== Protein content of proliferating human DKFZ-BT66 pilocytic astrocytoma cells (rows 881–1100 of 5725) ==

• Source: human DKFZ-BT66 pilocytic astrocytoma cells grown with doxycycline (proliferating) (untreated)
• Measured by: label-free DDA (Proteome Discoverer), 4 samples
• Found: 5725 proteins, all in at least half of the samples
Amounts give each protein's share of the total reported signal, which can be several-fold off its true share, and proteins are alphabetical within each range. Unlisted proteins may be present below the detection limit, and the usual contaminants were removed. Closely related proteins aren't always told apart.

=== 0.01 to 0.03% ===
Fatty acid CoA ligase Acsl3 (ACSL3); Actin-like protein 6A (ACTL6A); Disintegrin and metalloproteinase domain-containing protein 9 (ADAM9); Adenosine kinase (ADK); Mitochondrial inner membrane m-AAA protease component AFG3L2 (AFG3L2); Acylglycerol kinase, mitochondrial (AGK); Protein AHNAK2 (AHNAK2); THO complex subunit 4 (ALYREF); Annexin A4 (ANXA4); ADP-ribosylation factor-like protein 8B (ARL8B); Actin-related protein 2/3 complex subunit 5-like protein (ARPC5L); Asparagine synthetase [glutamine-hydrolyzing] (ASNS); ATP synthase F(0) complex subunit e, mitochondrial (ATP5ME); Apoptosis regulator BAX (BAX); Glutamine amidotransferase-like class 1 domain-containing protein 3B, mitochondrial (C21orf33); Calcyclin-binding protein (CACYBP); Multifunctional protein CAD (CAD); Calpain-1 catalytic subunit (CAPN1).
Cell division cycle and apoptosis regulator protein 1 (CCAR1); PAT complex subunit CCDC47 (CCDC47); CD59 glycoprotein (CD59); Hsp90 co-chaperone Cdc37 (CDC37); Chitinase-3-like protein 1 (CHI3L1); CDGSH iron-sulfur domain-containing protein 1 (CISD1); CDGSH iron-sulfur domain-containing protein 2 (CISD2); Creatine kinase B-type (CKB); Clusterin (CLU); Cytosolic non-specific dipeptidase (CNDP2); Collagen alpha-1(I) chain (COL1A1); COP9 signalosome complex subunit 4 (COPS4); Coactosin-like protein (COTL1); Cytochrome c oxidase subunit 7A2, mitochondrial (COX7A2); Copine-1 (CPNE1); Cleavage and polyadenylation specificity factor subunit 6 (CPSF6); Carnitine O-acetyltransferase (CRAT); Protein disulfide isomerase CRELD1 (CRELD1).
Cartilage-associated protein (CRTAP); Casein kinase II subunit alpha (CSNK2A1); Catenin alpha-1 (CTNNA1); Catenin beta-1 (CTNNB1); Catenin delta-1 (CTNND1); Lysosomal protective protein (CTSA); Cytochrome b5 type B (CYB5B); Disabled homolog 2 (DAB2); Aspartate--tRNA ligase, mitochondrial (DARS2); Dynactin subunit 2 (DCTN2); D-dopachrome decarboxylase (DDT); Probable ATP-dependent RNA helicase DDX6 (DDX6); Dehydrogenase/reductase SDR family member 7 (DHRS7); Dynamin-1-like protein (DNM1L); Dedicator of cytokinesis protein 10 (DOCK10); Dedicator of cytokinesis protein 7 (DOCK7); Cytoplasmic dynein 1 light intermediate chain 2 (DYNC1LI2); Extracellular matrix protein 1 (ECM1).
Early endosome antigen 1 (EEA1); EH domain-containing protein 4 (EHD4); Eukaryotic translation initiation factor 2 subunit 2 (EIF2S2); Eukaryotic translation initiation factor 3 subunit H (EIF3H); Eukaryotic translation initiation factor 3 subunit M (EIF3M); Elongin-C (ELOC); ER membrane protein complex subunit 1 (EMC1); (Bos taurus) similar to alpha-2-macroglobulin isoform 1 (ENSEMBL:ENSBTAP00000024146); Erlin-2 (ERLIN2); Extended synaptotagmin-2 (ESYT2); Persulfide dioxygenase ETHE1, mitochondrial (ETHE1); FAS-associated factor 2 (FAF2); Protein NOXP20 (FAM114A1); Phenylalanine--tRNA ligase alpha subunit (FARSA); NADPH:adrenodoxin oxidoreductase, mitochondrial (FDXR); Flap endonuclease 1 (FEN1); Four and a half LIM domains protein 2 (FHL2); Peptidyl-prolyl cis-trans isomerase FKBP11 (FKBP11).
Far upstream element-binding protein 3 (FUBP3); Glutaredoxin-3 (GLRX3); Golgin subfamily A member 4 (GOLGA4); Aspartate aminotransferase, cytoplasmic (GOT1); GrpE protein homolog 1, mitochondrial (GRPEL1); Glutathione reductase, mitochondrial (GSR); Glutathione synthetase (GSS); Host cell factor 1 (HCFC1); 3-hydroxyisobutyrate dehydrogenase, mitochondrial (HIBADH); Adenosine 5'-monophosphoramidase HINT1 (HINT1); Heterogeneous nuclear ribonucleoprotein A0 (HNRNPA0); Insulin-like growth factor 2 mRNA-binding protein 3 (IGF2BP3); Protein Red (IK); Integrator complex subunit 1 (INTS1); Importin-4 (IPO4); Integrin alpha-2 (ITGA2); Integrin alpha-5 (ITGA5); Isovaleryl-CoA dehydrogenase, mitochondrial (IVD).
KN motif and ankyrin repeat domain-containing protein 2 (KANK2); Alpha-ketoglutarate dehydrogenase component 4 (KGD4); Kinesin light chain 1 (KLC1); Lysosome-associated membrane glycoprotein 2 (LAMP2); Mitogen-activated protein kinase 1 (MAPK1); LRP chaperone MESD (MESD); Lactadherin (MFGE8); Small ribosomal subunit protein mS27 (MRPS27); DNA mismatch repair protein Msh2 (MSH2); DNA mismatch repair protein Msh6 (MSH6); Myosin-11 (MYH11); NEDD8-activating enzyme E1 regulatory subunit (NAE1); N-acetyl-D-glucosamine kinase (NAGK); Nuclear cap-binding protein subunit 1 (NCBP1); Neutral cholesterol ester hydrolase 1 (NCEH1); BOS complex subunit NCLN (NCLN); Cytochrome c oxidase subunit NDUFA4 (NDUFA4); NADH dehydrogenase [ubiquinone] 1 alpha subcomplex subunit 9, mitochondrial (NDUFA9).
NADH dehydrogenase [ubiquinone] iron-sulfur protein 2, mitochondrial (NDUFS2); NADH dehydrogenase [ubiquinone] iron-sulfur protein 3, mitochondrial (NDUFS3); Protein NipSnap homolog 1 (NIPSNAP1); NPC intracellular cholesterol transporter 2 (NPC2); Nuclear migration protein nudC (NUDC); Cleavage and polyadenylation specificity factor subunit 5 (NUDT21); Nuclear pore complex protein Nup153 (NUP153); Ornithine aminotransferase, mitochondrial (OAT); Dynamin-like GTPase OPA1, mitochondrial (OPA1); Bifunctional phosphoribosylaminoimidazole carboxylase/phosphoribosylaminoimidazole succinocarboxamide synthetase (PAICS); Protein-L-isoaspartate(D-aspartate) O-methyltransferase (PCMT1); Protein disulfide-isomerase A5 (PDIA5); PDZ and LIM domain protein 7 (PDLIM7); Pyruvate dehydrogenase phosphatase regulatory subunit, mitochondrial (PDPR); ATP-dependent 6-phosphofructokinase, liver type (PFKL); Membrane-associated progesterone receptor component 2 (PGRMC2); Presequence protease, mitochondrial (PITRM1); Purine nucleoside phosphorylase (PNP).
GDP-fucose protein O-fucosyltransferase 1 (POFUT1); Protein O-glucosyltransferase 3 (POGLUT3); Peptidyl-prolyl cis-trans isomerase-like 3 (PPIL3); Serine/threonine-protein phosphatase 2A catalytic subunit beta isoform (PPP2CB); cAMP-dependent protein kinase type I-alpha regulatory subunit (PRKAR1A); cAMP-dependent protein kinase type II-alpha regulatory subunit (PRKAR2A); Pre-mRNA-processing factor 6 (PRPF6); Protein PRRC2A (PRRC2A); Proteasome subunit alpha type-2 (PSMA2); Proteasome subunit beta type-2 (PSMB2); 26S proteasome regulatory subunit 6B (PSMC4); 26S proteasome non-ATPase regulatory subunit 12 (PSMD12); 26S proteasome non-ATPase regulatory subunit 14 (PSMD14); 26S proteasome non-ATPase regulatory subunit 7 (PSMD7); Double-strand-break repair protein rad21 homolog (RAD21); DNA repair protein RAD50 (RAD50); mRNA export factor RAE1 (RAE1); Ankycorbin (RAI14).
RNA-binding protein 25 (RBM25); RNA-binding protein 3 (RBM3); Protein RCC2 (RCC2); Replication protein A 32 kDa subunit (RPA2); Large ribosomal subunit protein eL24 (RPL24); Large ribosomal subunit protein eL28 (RPL28); Regulation of nuclear pre-mRNA domain-containing protein 1B (RPRD1B); Small ribosomal subunit protein uS19 (RPS15); Small ribosomal subunit protein uS12 (RPS23); Small ribosomal subunit protein eS24 (RPS24); Small ribosomal subunit protein eS6 (RPS6); Reticulon-3 (RTN3); Protein S100-A16 (S100A16); SUMO-activating enzyme subunit 1 (SAE1); Sorting and assembly machinery component 50 homolog (SAMM50); SAP domain-containing ribonucleoprotein (SARNP); Serine--tRNA ligase, cytoplasmic (SARS1); SR-related and CTD-associated factor 4 (SCAF4).
Secretory carrier-associated membrane protein 3 (SCAMP3); Saccharopine dehydrogenase-like oxidoreductase (SCCPDH); Protein scribble homolog (SCRIB); Protein transport protein Sec61 subunit beta (SEC61B); Serpin B6 (SERPINB6); Splicing factor 3A subunit 3 (SF3A3); N-sulphoglucosamine sulphohydrolase (SGSH); Nucleotide exchange factor SIL1 (SIL1); Monocarboxylate transporter 4 (SLC16A3); Solute carrier family 22 member 4 (SLC22A4); Mitochondrial adenyl nucleotide antiporter SLC25A24 (SLC25A24); Amino acid transporter heavy chain SLC3A2 (SLC3A2); SRA stem-loop-interacting RNA-binding protein, mitochondrial (SLIRP); SWI/SNF-related matrix-associated actin-dependent regulator of chromatin subfamily A member 4 (SMARCA4); SWI/SNF complex subunit SMARCC1 (SMARCC1); SWI/SNF complex subunit SMARCC2 (SMARCC2); Structural maintenance of chromosomes flexible hinge domain-containing protein 1 (SMCHD1); U1 small nuclear ribonucleoprotein A (SNRPA).
Small nuclear ribonucleoprotein Sm D1 (SNRPD1); Beta-2-syntrophin (SNTB2); Protein SON (SON); Sorcin (SRI); Signal recognition particle 9 kDa protein (SRP9); Signal recognition particle receptor subunit beta (SRPRB); Serine/arginine-rich splicing factor 9 (SRSF9); Protein SSXT (SS18); Double-stranded RNA-binding protein Staufen homolog 1 (STAU1); Starch-binding domain-containing protein 1 (STBD1); Succinate--CoA ligase [ADP-forming] subunit beta, mitochondrial (SUCLA2); Succinate--CoA ligase [ADP/GDP-forming] subunit alpha, mitochondrial (SUCLG1); Succinate--CoA ligase [GDP-forming] subunit beta, mitochondrial (SUCLG2); Transgelin (TAGLN); Tapasin (TAPBP); TAR DNA-binding protein 43 (TARDBP); Transcription elongation factor A protein 1 (TCEA1); Very-long-chain enoyl-CoA reductase (TECR).
Metalloproteinase inhibitor 1 (TIMP1); Transmembrane emp24 domain-containing protein 7 (TMED7); Transmembrane emp24 domain-containing protein 9 (TMED9); Thioredoxin-related transmembrane protein 1 (TMX1); Tensin-3 (TNS3); Mitochondrial import receptor subunit TOM70 (TOMM70); E3 ubiquitin-protein ligase TRIM56 (TRIM56); Tubulin beta-3 chain (TUBB3); Thymidine phosphorylase (TYMP); Splicing factor U2AF 35 kDa subunit (U2AF1); NEDD8-activating enzyme E1 catalytic subunit (UBA3); Ubiquitin-like modifier-activating enzyme 6 (UBA6); SUMO-conjugating enzyme UBC9 (UBE2I); Ubiquitin-conjugating enzyme E2 variant 1 (UBE2V1); E3 UFM1-protein ligase 1 (UFL1); UTP--glucose-1-phosphate uridylyltransferase (UGP2); Utrophin (UTRN); Vesicle-associated membrane protein-associated protein B/C (VAPB).
Synaptic vesicle membrane protein VAT-1 homolog (VAT1); Serine/threonine-protein kinase VRK1 (VRK1); Zinc finger CCCH domain-containing protein 15 (ZC3H15); Zinc finger RNA-binding protein (ZFR).